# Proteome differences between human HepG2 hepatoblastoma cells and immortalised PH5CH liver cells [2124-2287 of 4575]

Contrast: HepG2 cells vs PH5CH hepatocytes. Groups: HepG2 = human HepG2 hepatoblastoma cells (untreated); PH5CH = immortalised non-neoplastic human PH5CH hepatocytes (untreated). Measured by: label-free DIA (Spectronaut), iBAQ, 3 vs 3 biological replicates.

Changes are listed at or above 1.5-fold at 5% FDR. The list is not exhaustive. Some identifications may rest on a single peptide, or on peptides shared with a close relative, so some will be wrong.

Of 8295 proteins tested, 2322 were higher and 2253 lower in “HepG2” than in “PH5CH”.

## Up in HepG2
IGF2R (Cation-independent mannose-6-phosphate receptor) [2.9-fold, 3/3 agree, q=1e-05]
HSD17B12 (Very-long-chain 3-oxoacyl-CoA reductase) [2.9-fold, 3/3 agree, q=1e-05]
LARS2 (Leucine--tRNA ligase, mitochondrial) [2.9-fold, 3/3 agree, q=1e-05]
TRAPPC6B (Trafficking protein particle complex subunit 6B) [2.9-fold, 3/3 agree, q=0.0001]
SPATS2L (SPATS2-like protein) [2.9-fold, 3/3 agree, q=2e-05]
NDUFA13 (NADH dehydrogenase [ubiquinone] 1 alpha subcomplex subunit 13) [2.9-fold, 3/3 agree, q=3e-05]
AFG1L (AFG1-like ATPase) [2.9-fold, 3/3 agree, q=0.03]
NBEAL2 (Neurobeachin-like protein 2) [2.9-fold, 3/3 agree, q=0.002]
NCOA4 (Nuclear receptor coactivator 4) [2.9-fold, 3/3 agree, q=0.003]
MRPL3 (Large ribosomal subunit protein uL3m) [2.9-fold, 3/3 agree, q=6e-06]
CNBP (CCHC-type zinc finger nucleic acid binding protein) [2.9-fold, 3/3 agree, q=0.02]
NR2C1 (Nuclear receptor subfamily 2 group C member 1) [2.9-fold, 3/3 agree, q=0.004]
DNPEP (Aspartyl aminopeptidase) [2.9-fold, 3/3 agree, q=2e-06]
C2CD2 (C2 domain-containing protein 2) [2.9-fold, 3/3 agree, q=0.001]
TYMP (Thymidine phosphorylase) [2.9-fold, 3/3 agree, q=0.002]
FOXA2 (Hepatocyte nuclear factor 3-beta) [2.9-fold, 3/3 agree, q=0.003]
RPN2 (Dolichyl-diphosphooligosaccharide--protein glycosyltransferase subunit 2) [2.9-fold, 3/3 agree, q=5e-05]
CHPF (Chondroitin sulfate synthase 2) [2.9-fold, 3/3 agree, q=0.0007]
ALDH18A1 (Delta-1-pyrroline-5-carboxylate synthase) [2.9-fold, 3/3 agree, q=3e-06]
ATM (Serine-protein kinase ATM) [2.8-fold, 3/3 agree, q=0.0002]
EEA1 (Early endosome antigen 1) [2.8-fold, 3/3 agree, q=3e-06]
FCHSD2 (F-BAR and double SH3 domains protein 2) [2.8-fold, 3/3 agree, q=0.006]
ARMT1 (Damage-control phosphatase ARMT1) [2.8-fold, 3/3 agree, q=5e-05]
TMLHE (Trimethyllysine dioxygenase, mitochondrial) [2.8-fold, 3/3 agree, q=0.004]
UXS1 (UDP-glucuronic acid decarboxylase 1) [2.8-fold, 3/3 agree, q=5e-05]
MTX2 (Metaxin-2) [2.8-fold, 3/3 agree, q=6e-05]
PUS1 (Pseudouridylate synthase 1 homolog) [2.8-fold, 3/3 agree, q=2e-05]
USP7 (Ubiquitin carboxyl-terminal hydrolase 7) [2.8-fold, 3/3 agree, q=2e-06]
DGLUCY (D-glutamate cyclase, mitochondrial) [2.8-fold, 3/3 agree, q=2e-05]
CASP3 (Caspase-3) [2.8-fold, 3/3 agree, q=0.0004]
EML1 (Echinoderm microtubule-associated protein-like 1) [2.8-fold, 3/3 agree, q=0.003]
NFATC3 (Nuclear factor of activated T-cells, cytoplasmic 3) [2.8-fold, 3/3 agree, q=0.0009]
MAK16 (Protein MAK16 homolog) [2.8-fold, 3/3 agree, q=6e-06]
NAV2 (Neuron navigator 2) [2.8-fold, 3/3 agree, q=0.002]
FBXW8 (F-box/WD repeat-containing protein 8) [2.8-fold, 3/3 agree, q=0.01]
LYPLA2 (Acyl-protein thioesterase 2) [2.8-fold, 3/3 agree, q=2e-05]
NFXL1 (NF-X1-type zinc finger protein NFXL1) [2.8-fold, 3/3 agree, q=0.0003]
ENDOD1 (Endonuclease domain-containing 1 protein) [2.8-fold, 3/3 agree, q=4e-05]
UPF3A (Regulator of nonsense transcripts 3A) [2.8-fold, 3/3 agree, q=0.007]
PDSS2 (All trans-polyprenyl-diphosphate synthase PDSS2) [2.8-fold, 3/3 agree, q=0.0001]
LONP2 (Lon protease homolog 2, peroxisomal) [2.8-fold, 3/3 agree, q=0.0002]
CYP20A1 (Cytochrome P450 20A1) [2.8-fold, 3/3 agree, q=0.0007]
PPOX (Protoporphyrinogen oxidase) [2.8-fold, 3/3 agree, q=6e-05]
STT3A (Dolichyl-diphosphooligosaccharide--protein glycosyltransferase subunit STT3A) [2.8-fold, 3/3 agree, q=5e-05]
PLPBP (Pyridoxal phosphate homeostasis protein) [2.8-fold, 3/3 agree, q=6e-06]
SYVN1 (E3 ubiquitin-protein ligase synoviolin) [2.8-fold, 3/3 agree, q=0.0002]
DCBLD1 (Discoidin, CUB and LCCL domain-containing protein 1) [2.8-fold, 3/3 agree, q=0.001]
RAB11FIP4 (Rab11 family-interacting protein 4) [2.8-fold, 3/3 agree, q=0.0007]
RPS6KB2 (Ribosomal protein S6 kinase beta-2) [2.8-fold, 3/3 agree, q=0.0005]
NAGA (Alpha-N-acetylgalactosaminidase) [2.8-fold, 3/3 agree, q=5e-05]
MRPL57 (Large ribosomal subunit protein mL63) [2.8-fold, 3/3 agree, q=0.006]
ACSL4 (Long-chain-fatty-acid--CoA ligase 4) [2.8-fold, 3/3 agree, q=3e-06]
WDR41 (WD repeat-containing protein 41) [2.8-fold, 3/3 agree, q=0.0005]
NDUFAF5 (Arginine-hydroxylase NDUFAF5, mitochondrial) [2.8-fold, 3/3 agree, q=0.0001]
ADPGK (ADP-dependent glucokinase) [2.8-fold, 3/3 agree, q=7e-06]
HSP90B1 (Endoplasmin) [2.8-fold, 3/3 agree, q=3e-06]
IMP3 (U3 small nucleolar ribonucleoprotein protein IMP3) [2.8-fold, 3/3 agree, q=3e-06]
EARS2 (Nondiscriminating glutamyl-tRNA synthetase EARS2, mitochondrial) [2.8-fold, 3/3 agree, q=6e-06]
PPFIBP2 (Liprin-beta-2) [2.8-fold, 3/3 agree, q=0.0003]
GSE1 (Genetic suppressor element 1) [2.8-fold, 3/3 agree, q=0.001]
DCP1B (mRNA-decapping enzyme 1B) [2.8-fold, 3/3 agree, q=0.001]
SCFD2 (Sec1 family domain-containing protein 2) [2.8-fold, 3/3 agree, q=0.0001]
FTL (Ferritin light chain) [2.8-fold, 3/3 agree, q=8e-05]
CTSA (Lysosomal protective protein) [2.7-fold, 3/3 agree, q=9e-06]
GYG2 (Glycogenin-2) [2.7-fold, 3/3 agree, q=0.05]
UGP2 (UTP--glucose-1-phosphate uridylyltransferase) [2.7-fold, 3/3 agree, q=3e-06]
CAMK2D (Calcium/calmodulin-dependent protein kinase type II subunit delta) [2.7-fold, 3/3 agree, q=6e-06]
ABCD3 (ATP-binding cassette sub-family D member 3) [2.7-fold, 3/3 agree, q=6e-05]
TBL2 (Transducin beta-like protein 2) [2.7-fold, 3/3 agree, q=4e-05]
NDUFB5 (NADH dehydrogenase [ubiquinone] 1 beta subcomplex subunit 5, mitochondrial) [2.7-fold, 3/3 agree, q=8e-05]
APTX (Aprataxin) [2.7-fold, 3/3 agree, q=2e-05]
ST3GAL1 (CMP-N-acetylneuraminate-beta-galactosamide-alpha-2,3-sialyltransferase 1) [2.7-fold, 3/3 agree, q=0.01]
DCAF1 (DDB1- and CUL4-associated factor 1) [2.7-fold, 3/3 agree, q=0.0001]
PLEK (Pleckstrin) [2.7-fold, 3/3 agree, q=0.001]
ALAD (Delta-aminolevulinic acid dehydratase) [2.7-fold, 3/3 agree, q=2e-05]
FOXP1 (Forkhead box protein P1) [2.7-fold, 3/3 agree, q=0.0001]
TMEM177 (Transmembrane protein 177) [2.7-fold, 3/3 agree, q=4e-05]
IGF2BP3 (Insulin-like growth factor 2 mRNA-binding protein 3) [2.7-fold, 3/3 agree, q=4e-06]
PPIB (Peptidyl-prolyl cis-trans isomerase B) [2.7-fold, 3/3 agree, q=2e-06]
AJUBA (LIM domain-containing protein ajuba) [2.7-fold, 3/3 agree, q=1e-05]
UBFD1 (Ubiquitin domain-containing protein UBFD1) [2.7-fold, 3/3 agree, q=3e-06]
LGALSL (Galectin-related protein) [2.7-fold, 3/3 agree, q=0.0001]

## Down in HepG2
CEP350 (Centrosome-associated protein 350) [2.9-fold, 3/3 agree, q=0.002]
HOOK3 (Protein Hook homolog 3) [2.9-fold, 3/3 agree, q=7e-06]
TMUB1 (Transmembrane and ubiquitin-like domain-containing protein 1) [2.9-fold, 3/3 agree, q=0.0005]
ZFC3H1 (Zinc finger C3H1 domain-containing protein) [2.9-fold, 3/3 agree, q=0.002]
CAMSAP1 (Calmodulin-regulated spectrin-associated protein 1) [2.8-fold, 3/3 agree, q=0.0007]
RMI1 (RecQ-mediated genome instability protein 1) [2.8-fold, 3/3 agree, q=0.0004]
RPLP2 (Large ribosomal subunit protein P2) [2.8-fold, 3/3 agree, q=3e-05]
SIPA1 (Signal-induced proliferation-associated protein 1) [2.8-fold, 3/3 agree, q=8e-05]
PCYOX1L (Prenylcysteine oxidase 1-like) [2.8-fold, 3/3 agree, q=0.0002]
DST (Dystonin) [2.8-fold, 3/3 agree, q=0.001]
PLEC (Plectin) [2.8-fold, 3/3 agree, q=2e-06]
FAM83D (Protein FAM83D) [2.8-fold, 3/3 agree, q=0.05]
SMAD2 (Mothers against decapentaplegic homolog 2) [2.8-fold, 3/3 agree, q=0.0003]
MET (Hepatocyte growth factor receptor) [2.8-fold, 3/3 agree, q=5e-05]
ASAP1 (Arf-GAP with SH3 domain, ANK repeat and PH domain-containing protein 1) [2.8-fold, 3/3 agree, q=0.0001]
NKIRAS1 (NF-kappa-B inhibitor-interacting Ras-like protein 1) [2.8-fold, 3/3 agree, q=0.001]
CRIM1 (Cysteine-rich motor neuron 1 protein) [2.8-fold, 3/3 agree, q=0.001]
COL3A1 (Collagen alpha-1(III) chain) [2.8-fold, 3/3 agree, q=0.0009]
DNASE2 (Deoxyribonuclease-2-alpha) [2.8-fold, 3/3 agree, q=0.03]
CD58 (Lymphocyte function-associated antigen 3) [2.8-fold, 3/3 agree, q=0.004]
ZBTB7A (Zinc finger and BTB domain-containing protein 7A) [2.8-fold, 3/3 agree, q=0.006]
RAB27B (Ras-related protein Rab-27B) [2.8-fold, 3/3 agree, q=0.0007]
NR2C2AP (Nuclear receptor 2C2-associated protein) [2.8-fold, 3/3 agree, q=2e-05]
ODC1 (Ornithine decarboxylase) [2.8-fold, 2/2 agree, q=0.002]
COL12A1 (Collagen alpha-1(XII) chain) [2.8-fold, 3/3 agree, q=0.002]
CNPY4 (Protein canopy homolog 4) [2.8-fold, 3/3 agree, q=0.005]
CHMP2B (Charged multivesicular body protein 2b) [2.8-fold, 3/3 agree, q=0.0007]
MEX3D (RNA-binding protein MEX3D) [2.8-fold, 3/3 agree, q=0.0004]
ABCF2 (ATP-binding cassette sub-family F member 2) [2.8-fold, 3/3 agree, q=4e-06]
KCTD5 (BTB/POZ domain-containing protein KCTD5) [2.8-fold, 3/3 agree, q=0.01]
MCM10 (Protein MCM10 homolog) [2.8-fold, 3/3 agree, q=0.002]
RPL22L1 (Ribosomal protein eL22-like) [2.8-fold, 3/3 agree, q=4e-05]
MARK2 (Serine/threonine-protein kinase MARK2) [2.8-fold, 3/3 agree, q=2e-05]
CTNNA1 (Catenin alpha-1) [2.8-fold, 3/3 agree, q=4e-06]
INPP4A (Inositol polyphosphate-4-phosphatase type I A) [2.8-fold, 3/3 agree, q=0.003]
PNPLA8 (Calcium-independent phospholipase A2-gamma) [2.8-fold, 3/3 agree, q=0.004]
MKNK1 (MAP kinase-interacting serine/threonine-protein kinase 1) [2.8-fold, 3/3 agree, q=0.0002]
BICD1 (Protein bicaudal D homolog 1) [2.8-fold, 3/3 agree, q=0.0001]
RHOC (Rho-related GTP-binding protein RhoC) [2.8-fold, 3/3 agree, q=0.008]
ST7 (Suppressor of tumorigenicity 7 protein) [2.8-fold, 3/3 agree, q=0.005]
IL17RA (Interleukin-17 receptor A) [2.8-fold, 3/3 agree, q=0.006]
MAP3K2 (Mitogen-activated protein kinase kinase kinase 2) [2.8-fold, 3/3 agree, q=0.0006]
COX5A (Cytochrome c oxidase subunit 5A, mitochondrial) [2.8-fold, 3/3 agree, q=2e-05]
CALD1 (Caldesmon) [2.8-fold, 3/3 agree, q=2e-05]
SMYD3 (Histone-lysine N-methyltransferase SMYD3) [2.8-fold, 3/3 agree, q=3e-05]
NEDD4 (E3 ubiquitin-protein ligase NEDD4) [2.8-fold, 3/3 agree, q=0.0002]
PHF1 (PHD finger protein 1) [2.8-fold, 3/3 agree, q=0.004]
PVR (Poliovirus receptor) [2.8-fold, 3/3 agree, q=1e-05]
SMC2 (Structural maintenance of chromosomes protein 2) [2.8-fold, 3/3 agree, q=1e-05]
MRFAP1 (MORF4 family-associated protein 1) [2.8-fold, 3/3 agree, q=8e-05]
SUN1 (SUN domain-containing protein 1) [2.8-fold, 3/3 agree, q=1e-05]
ARF1 (ADP-ribosylation factor 1) [2.8-fold, 3/3 agree, q=0.004]
POLR2F (DNA-directed RNA polymerases I, II, and III subunit RPABC2) [2.7-fold, 3/3 agree, q=0.0001]
NAA40 (N-alpha-acetyltransferase 40) [2.7-fold, 3/3 agree, q=0.0006]
PNMA1 (Paraneoplastic antigen Ma1) [2.7-fold, 3/3 agree, q=0.007]
ARID5B (AT-rich interactive domain-containing protein 5B) [2.7-fold, 3/3 agree, q=0.0008]
SETDB1 (Histone-lysine N-methyltransferase SETDB1) [2.7-fold, 3/3 agree, q=0.001]
CBX5 (Chromobox protein homolog 5) [2.7-fold, 3/3 agree, q=5e-06]
MICAL3 ([F-actin]-monooxygenase MICAL3) [2.7-fold, 3/3 agree, q=9e-05]
CEP97 (Centrosomal protein of 97 kDa) [2.7-fold, 3/3 agree, q=0.0008]
SALL2 (Sal-like protein 2) [2.7-fold, 3/3 agree, q=0.004]
SRR (Serine racemase) [2.7-fold, 3/3 agree, q=0.0005]
ZFAND5 (AN1-type zinc finger protein 5) [2.7-fold, 3/3 agree, q=0.003]
ELOB (Elongin-B) [2.7-fold, 3/3 agree, q=0.0002]
CASKIN2 (Caskin-2) [2.7-fold, 3/3 agree, q=7e-05]
PDE6D (Retinal rod rhodopsin-sensitive cGMP 3',5'-cyclic phosphodiesterase subunit delta) [2.7-fold, 3/3 agree, q=6e-06]
AEBP2 (Zinc finger protein AEBP2) [2.7-fold, 3/3 agree, q=0.02]
CDC7 (Cell division cycle 7-related protein kinase) [2.7-fold, 3/3 agree, q=0.0004]
DBNL (Drebrin-like protein) [2.7-fold, 3/3 agree, q=3e-05]
MAD2L1 (Mitotic spindle assembly checkpoint protein MAD2A) [2.7-fold, 3/3 agree, q=3e-05]
PCBD1 (Pterin-4-alpha-carbinolamine dehydratase) [2.7-fold, 3/3 agree, q=3e-05]
AKR1B1 (Aldo-keto reductase family 1 member B1) [2.7-fold, 3/3 agree, q=5e-06]
SH3PXD2B (SH3 and PX domain-containing protein 2B) [2.7-fold, 3/3 agree, q=0.008]
KIF3A (Kinesin-like protein KIF3A) [2.7-fold, 3/3 agree, q=3e-05]
MTMR9 (Myotubularin-related protein 9) [2.7-fold, 3/3 agree, q=0.0006]
OGT (UDP-N-acetylglucosamine--peptide N-acetylglucosaminyltransferase 110 kDa subunit) [2.7-fold, 3/3 agree, q=4e-06]
USP1 (Ubiquitin carboxyl-terminal hydrolase 1) [2.7-fold, 3/3 agree, q=0.0004]
ANKLE2 (Ankyrin repeat and LEM domain-containing protein 2) [2.7-fold, 3/3 agree, q=2e-05]
PYCR3 (Pyrroline-5-carboxylate reductase 3) [2.7-fold, 3/3 agree, q=0.0001]
MLXIP (MLX-interacting protein) [2.7-fold, 3/3 agree, q=0.006]
DSCC1 (Sister chromatid cohesion protein DCC1) [2.7-fold, 3/3 agree, q=6e-05]
DNAJB12 (DnaJ homolog subfamily B member 12) [2.7-fold, 3/3 agree, q=7e-05]